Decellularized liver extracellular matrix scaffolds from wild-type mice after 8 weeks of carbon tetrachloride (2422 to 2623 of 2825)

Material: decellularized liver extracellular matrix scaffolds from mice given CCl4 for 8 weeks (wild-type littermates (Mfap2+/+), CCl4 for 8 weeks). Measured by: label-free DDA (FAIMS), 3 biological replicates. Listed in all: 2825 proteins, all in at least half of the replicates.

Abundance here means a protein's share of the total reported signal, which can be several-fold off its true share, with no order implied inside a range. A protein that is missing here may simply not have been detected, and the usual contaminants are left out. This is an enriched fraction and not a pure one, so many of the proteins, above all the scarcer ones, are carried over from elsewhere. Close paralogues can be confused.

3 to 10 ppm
symbol	accession	protein_name	usual_location
Acy3	Q91XE4	N-acyl-aromatic-L-amino acid amidohydrolase (carboxylate-forming)	apical cell membrane and cytoplasm
Adamtsl4	Q80T21	ADAMTS-like protein 4	secreted and extracellular space
Ago2	Q8CJG0	Protein argonaute-2	cytoplasm and p-body
Akr1c19	G3X9Y6	Aldo-keto reductase family 1, member C19	
Aldh5a1	Q8BWF0	Succinate-semialdehyde dehydrogenase, mitochondrial	mitochondrion
Amfr	Q9R049	E3 ubiquitin-protein ligase AMFR	endoplasmic reticulum
Anp32b	Q9EST5	Acidic leucine-rich nuclear phosphoprotein 32 family member B	nucleus
Anxa4	S4R1F2	Annexin	
Aox3	G3X982	Aldehyde oxidase 3	cytoplasm
Appl2	Q8K3G9	DCC-interacting protein 13-beta	early endosome membrane and nucleus
Arfgap3	A0A0R4J0T8	ADP-ribosylation factor GTPase-activating protein 3	
Arhgef10l	A2AWP8	Rho guanine nucleotide exchange factor 10-like protein	cytoplasm
Arhgef40	S4R189	Rho guanine nucleotide exchange factor 40	
Arhgef5	E9Q7D5	Rho guanine nucleotide exchange factor 5	nucleus and cytoplasm
Arl8a	Q8VEH3	ADP-ribosylation factor-like protein 8A	late endosome membrane and lysosome
Atp2b1	A0A1W2P7C7	Plasma membrane calcium-transporting ATPase 1	
Baz1a	G3UWZ0	Bromodomain adjacent to zinc finger domain protein 1A	
Bin1	Q6P1B9	Bin1 protein	
Bloc1s1	D3YVM8	Biogenesis of lysosome-related organelles complex 1 subunit 1	
Bmp2k	Q91Z96	BMP-2-inducible protein kinase	nucleus
Brd3	Q8K2F0	Bromodomain-containing protein 3	nucleus and chromosome
Btaf1	E9QAE3	B-TFIID TATA-box-binding protein-associated factor 1	
Cblb	Q3TTA7	E3 ubiquitin-protein ligase CBL-B	cytoplasm
Cbx5	Q61686	Chromobox protein homolog 5	nucleus and chromosome
Ccn1	P18406	CCN family member 1	secreted
Cdk11b	A2A9P6	Cyclin-dependent kinase 11B	
Cdk2	P97377	Cyclin-dependent kinase 2	cytoplasm and cytoskeleton
Cep170	Q6A065	Centrosomal protein of 170 kDa	cytoplasm and cytoskeleton
Ces2b	Q6PDB7	Carboxylic ester hydrolase	
Chmp3	Q9CQ10	Charged multivesicular body protein 3	cytoplasm and cytosol
Ciao1	Q99KN2	Probable cytosolic iron-sulfur protein assembly protein CIAO1	cytoplasm
Clasp1	E9Q6L0	CLIP-associating protein 1	
Clic4	Q9QYB1	Chloride intracellular channel protein 4	cytoplasm and cytoskeleton
Clip1	Q922J3	CAP-Gly domain-containing linker protein 1	cytoplasm and cytoskeleton
Clmn	Q8C5W0	Calmin	membrane and cytoplasm
Cnot3	Q8K0V4	CCR4-NOT transcription complex subunit 3	nucleus and cytoplasm
Col4a6	B1AVK5	Collagen, type IV, alpha 6	
Csnk1g3	Q8C4X2	Casein kinase I isoform gamma-3	cytoplasm
Ctdp1	Q7TSG2	RNA polymerase II subunit A C-terminal domain phosphatase	nucleus and cytoplasm
Ctnnbl1	Q9CWL8	Beta-catenin-like protein 1	nucleus
Cul3	Q9JLV5	Cullin-3	nucleus and Golgi
Cwf19l1	Q8CI33	CWF19-like protein 1	
Cyp2a5	Q91X75	Cytochrome P450	
Dclk1	Q9JLM8	Serine/threonine-protein kinase DCLK1	
Ddost	O54734	Dolichyl-diphosphooligosaccharide--protein glycosyltransferase 48 kDa subunit	endoplasmic reticulum
Ddx42	Q810A7	ATP-dependent RNA helicase DDX42	cytoplasm and nucleus
Ddx49	Q4FZF3	Probable ATP-dependent RNA helicase DDX49	nucleus and nucleolus
Dimt1	Q9D0D4	Dimethyladenosine transferase	nucleus and nucleoplasm
Dip2c	E9PWR4	Disco-interacting protein 2 homolog C	
Dnajc5	A2AUE1	DnaJ homolog subfamily C member 5	
Eftud2	G3UZ34	116 kDa U5 small nuclear ribonucleoprotein component	
Eloa	Q8CB77	Elongin-A	nucleus
Elp1	Q7TT37	Elongator complex protein 1	cytoplasm and nucleus
Elp3	Q9CZX0	Elongator complex protein 3	cytoplasm and nucleus
Esyt2	Q3TZZ7	Extended synaptotagmin-2	cell membrane and endoplasmic reticulum
Etfdh	Q921G7	Electron transfer flavoprotein-ubiquinone oxidoreductase, mitochondrial	mitochondrion
Fgd2	Q8BY35	FYVE, RhoGEF and PH domain-containing protein 2	cytoplasm and nucleus
Fip1l1	Q9D824	Pre-mRNA 3'-end-processing factor FIP1	nucleus
Ftl1	Q9CPX4	Ferritin	
Ganab	Q8BHN3	Neutral alpha-glucosidase AB	endoplasmic reticulum and Golgi
Gdap2	Q9DBL2	Ganglioside-induced differentiation-associated protein 2	
Ggcx	Q9QYC7	Vitamin K-dependent gamma-carboxylase	endoplasmic reticulum
Gimap4	Q99JY3	GTPase IMAP family member 4	cytoplasm and cytosol
Glul	P15105	Glutamine synthetase	cytoplasm and cytosol
Gnl1	P36916	Guanine nucleotide-binding protein-like 1	
Gnpda1	O88958	Glucosamine-6-phosphate deaminase 1	cytoplasm
Golga7	Q91W53	Golgin subfamily A member 7	Golgi
Golgb1	E9QAH1	Golgi autoantigen, golgin subfamily b, macrogolgin 1	
Gphn	Q8BUV3	Gephyrin	postsynaptic cell membrane and cell membrane
Gsdme	E9Q5V3	Gasdermin-E	
Gtf2e2	Q9D902	General transcription factor IIE subunit 2	nucleus
H2-T23	P06339	H-2 class I histocompatibility antigen, D-37 alpha chain	membrane
Hars1	Q61035	Histidine--tRNA ligase, cytoplasmic	cytoplasm
Hmbs	P22907	Porphobilinogen deaminase	cytoplasm and cytosol
Ighm	P01872	Immunoglobulin heavy constant mu	secreted and cell membrane
Ipo5	Q8BKC5	Importin-5	cytoplasm and nucleus
Kat7	Q5SVQ0	Histone acetyltransferase KAT7	nucleus and chromosome
Kif1b	A0A5F8MPF0	Kinesin-like protein KIF1B	
Lbp	Q61805	Lipopolysaccharide-binding protein	secreted and cytoplasmic granule membrane
Lgals3bp	Q07797	Galectin-3-binding protein	secreted and extracellular space
Lig3	Q3UC82	DNA ligase	
Lrrc40	A0A0R4J0W6	Leucine-rich repeat-containing protein 40	
Lsm7	Q9CQQ8	U6 snRNA-associated Sm-like protein LSm7	nucleus
Map4k3	Q99JP0	Mitogen-activated protein kinase kinase kinase kinase 3	
Mcm6	Q3ULG5	DNA replication licensing factor MCM6	
Mcmbp	Q8R3C0	Mini-chromosome maintenance complex-binding protein	nucleus
Me1	P06801	NADP-dependent malic enzyme	cytoplasm
Metap2	O08663	Methionine aminopeptidase 2	cytoplasm
Mia3	Q8BI84	Transport and Golgi organization protein 1 homolog	endoplasmic reticulum
Mif4gd	Q3UBZ5	MIF4G domain-containing protein	cytoplasm and nucleus
Mrpl37	Q921S7	Large ribosomal subunit protein mL37	mitochondrion
Mrrf	Q9D6S7	Ribosome-recycling factor, mitochondrial	mitochondrion
Msh2	P43247	DNA mismatch repair protein Msh2	nucleus and chromosome
Mtif2	Q91YJ5	Translation initiation factor IF-2, mitochondrial	mitochondrion
Mtmr10	Q7TPM9	Myotubularin-related protein 10	
Myo1g	Q5SUA5	Unconventional myosin-Ig	cell membrane and cell projection
Naa25	Q8BWZ3	N-alpha-acetyltransferase 25, NatB auxiliary subunit	cytoplasm
Ndufs1	Q91VD9	NADH-ubiquinone oxidoreductase 75 kDa subunit, mitochondrial	mitochondrion
Nomo1	Q6GQT9	BOS complex subunit NOMO1	endoplasmic reticulum
Nudcd1	Q6PIP5	NudC domain-containing protein 1	cytoplasm and nucleus
Nudt21	Q9CQF3	Cleavage and polyadenylation specificity factor subunit 5	nucleus and cytoplasm
Ociad1	Q9CRD0	OCIA domain-containing protein 1	endosome
Pacs1	Q8K212	Phosphofurin acidic cluster sorting protein 1	Golgi
Paf1	Q8K2T8	RNA polymerase II-associated factor 1 homolog	nucleus
Pcca	Q91ZA3	Propionyl-CoA carboxylase alpha chain, mitochondrial	mitochondrion
Pcif1	P59114	mRNA (2'-O-methyladenosine-N(6)-)-methyltransferase	nucleus
Pcolce	Q61398	Procollagen C-endopeptidase enhancer 1	secreted
Pdcd11	Q6NS46	Protein RRP5 homolog	nucleus and nucleolus
Pdlim2	Q8R1G6	PDZ and LIM domain protein 2	cytoplasm and cytoskeleton
Pds5a	E9QPI5	Sister chromatid cohesion protein PDS5 homolog A	
Pdzd8	B9EJ80	PDZ domain-containing protein 8	endoplasmic reticulum
Peak1	A0A087WQ01	Inactive tyrosine-protein kinase PEAK1	
Phldb1	E9PWB1	Pleckstrin homology-like domain family B member 1	
Pi4kb	E9Q8A3	Phosphatidylinositol 4-kinase beta	
Pik3r1	P26450	Phosphatidylinositol 3-kinase regulatory subunit alpha	
Plvap	G3X924	Plasmalemma vesicle-associated protein	
Pogz	Q0VGT3	Pogo transposable element with ZNF domain	
Ppfibp2	G3X957	Liprin-beta-2	
Ppig	A2AR02	Peptidyl-prolyl cis-trans isomerase G	nucleus
Ppp1r9b	Q6R891	Neurabin-2	cytoplasm and cytoskeleton
Ppp6r3	G5E8R4	Serine/threonine-protein phosphatase 6 regulatory subunit 3	
Psma5	Q9Z2U1	Proteasome subunit alpha type-5	cytoplasm and nucleus
Psma7	Q9Z2U0	Proteasome subunit alpha type-7	cytoplasm and nucleus
Psmd1	Q3TXS7	26S proteasome non-ATPase regulatory subunit 1	
Ptpn3	A2ALK8	Tyrosine-protein phosphatase non-receptor type 3	cell membrane and cytoplasm
Pum2	Q3TQ29	Pumilio homolog 2	
Pycr3	Q9DCC4	Pyrroline-5-carboxylate reductase 3	cytoplasm
QNG1	G3X8U3	Queuosine 5'-phosphate N-glycosylase/hydrolase	
Rab12	A2CG35	Ras-related protein Rab-12	
Rab1b	Q9D1G1	Ras-related protein Rab-1B	cytoplasm and membrane
Rap1gds1	E9Q912	Rap1 GTPase-GDP dissociation stimulator 1	cytoplasm and cytosol
Rasgrp2	Q9QUG9	RAS guanyl-releasing protein 2	cytoplasm and cytosol
Rbm15b	Q6PHZ5	Putative RNA-binding protein 15B	nucleus and nucleoplasm
Rbm17	Q8JZX4	Splicing factor 45	nucleus
Rcor3	A0A0A6YWP7	REST corepressor 3	
Rdh16f2	Q8K3M1	Cis-retinol/3alpha hydroxysterol short-chain dehydrogenase-like protein	
Rfc3	Q8R323	Replication factor C subunit 3	nucleus
Rfc5	Q9D0F6	Replication factor C subunit 5	nucleus
Rilp	Q5ND29	Rab-interacting lysosomal protein	late endosome membrane and lysosome
Rnaseh2b	Q80ZV0	Ribonuclease H2 subunit B	nucleus
Rps6ka4	Q9Z2B9	Ribosomal protein S6 kinase alpha-4	nucleus
Rptor	A2ACM0	Regulatory-associated protein of mTOR	
Scrn2	Q8VCA8	Secernin-2	
Serpina3n	G3X8T9	Serine protease inhibitor A3N	
Serpinb1a	Q9D154	Leukocyte elastase inhibitor A	secreted and cytoplasm
Serpinb6a	F8WIV2	Serine (or cysteine) peptidase inhibitor, clade B, member 6a	
Serpinb6b	O08804	NK13	
Setd3	Q91WC0	Actin-histidine N-methyltransferase	cytoplasm and nucleus
Sf3a3	Q9D554	Splicing factor 3A subunit 3	nucleus
Sfxn1	Q99JR1	Sideroflexin-1	mitochondrion
Sh3pxd2a	A0A494BBI9	SH3 and PX domain-containing protein 2A	
Skt	A2AQ25	Sickle tail protein	cytoplasm and cytoskeleton
Slc25a15	Q9WVD5	Mitochondrial ornithine transporter 1	mitochondrion
Slco1a4	Q9EP96	Solute carrier organic anion transporter family member 1A4	cell membrane
Slirp	Q9D8T7	SRA stem-loop-interacting RNA-binding protein, mitochondrial	mitochondrion and nucleus
Smc1a	Q9CU62	Structural maintenance of chromosomes protein 1A	nucleus and chromosome
Snapin	Q9Z266	SNARE-associated protein Snapin	membrane and cytoplasm
Snx15	D3Z479	Sorting nexin-15	
Snx16	Q3TLM7	Sorting nexin-16	
Snx7	Q9CY18	Sorting nexin-7	early endosome membrane
Spcs2	A0A140LJG6	Signal peptidase complex subunit 2	
Spg7	F6W695	Paraplegin	
Srsf9	Q9D0B0	Serine/arginine-rich splicing factor 9	nucleus
Ssr1	A0A286YDB7	Translocon-associated protein subunit alpha	
Steap3	A0A0R4J1G9	Metalloreductase STEAP3	
Stk24	Q99KH8	Serine/threonine-protein kinase 24	cytoplasm and nucleus
Swi5	A0A0A0MQ99	DNA repair protein SWI5 homolog	
Tbcc	Q8VCN9	Tubulin-specific chaperone C	cytoplasm
Tbk1	Q9WUN2	Serine/threonine-protein kinase TBK1	cytoplasm
Tbl2	Q9R099	Transducin beta-like protein 2	
Tfcp2	A0A2R8VKI7	Alpha-globin transcription factor CP2	
Thumpd3	P97770	tRNA (guanine(6)-N(2))-methyltransferase THUMP3	cytoplasm
Tigar	Q8BZA9	Fructose-2,6-bisphosphatase TIGAR	cytoplasm and nucleus
Timm50	Q9D880	Mitochondrial import inner membrane translocase subunit TIM50	mitochondrion
Tm9sf2	P58021	Transmembrane 9 superfamily member 2	endosome membrane and Golgi
Tm9sf3	Q9ET30	Transmembrane 9 superfamily member 3	membrane
Tmem102	Q3UPR7	Transmembrane protein 102	cell membrane
Tmem214	Q8BM55	Transmembrane protein 214	endoplasmic reticulum
Tom1l1	Q923U0	TOM1-like protein 1	Golgi and endosome membrane
Tomm70	Q9CZW5	Mitochondrial import receptor subunit TOM70	mitochondrion
Trafd1	D3YWU1	TRAF-type zinc finger domain-containing protein 1	
Trip10	Q8CJ53	Cdc42-interacting protein 4	cytoplasm and cytoskeleton
Tysnd1	Q9DBA6	Peroxisomal leader peptide-processing protease	peroxisome
Ubap1	Q8BH48	Ubiquitin-associated protein 1	cytoplasm and cytosol
Ubr1	O70481	E3 ubiquitin-protein ligase UBR1	cytoplasm and cytosol
Ubxn7	G5E8R8	UBX domain-containing protein 7	
Uevld	Q3U1V6	Ubiquitin-conjugating enzyme E2 variant 3	
Ugt1a6	Q64435	UDP-glucuronosyltransferase 1A6	microsome and endoplasmic reticulum
Ugt2b35	Q8BJL9	UDP-glucuronosyltransferase	
Uhrf1bp1	B2KF50	UHRF1 (ICBP90)-binding protein 1	
Upf2	A2AT37	Regulator of nonsense transcripts 2	cytoplasm and perinuclear region
Upf3b	Q3ULL6	UPF3 regulator of nonsense transcripts homolog B (yeast)	
Uqcrb	Q9CQB4	Cytochrome b-c1 complex subunit 7	
Usf1	E9Q722	Upstream stimulatory factor 1	
Usp47	A0A1L1SV73	Deubiquitinating enzyme 47	
Vamp7	P70280	Vesicle-associated membrane protein 7	cytoplasmic vesicle and secretory vesicle membrane
Vcan	E9QMK3	Versican core protein	
Vps11	Q91W86	Vacuolar protein sorting-associated protein 11 homolog	late endosome membrane and lysosome
Vps45	P97390	Vacuolar protein sorting-associated protein 45	Golgi and endosome membrane
Vrk1	A0A1Y7VMH3	Serine/threonine-protein kinase VRK1	
Xiap	Q60989	E3 ubiquitin-protein ligase XIAP	cytoplasm and nucleus
Zfyve21	A0A1Y7VNH4	Zinc finger FYVE domain-containing protein 21	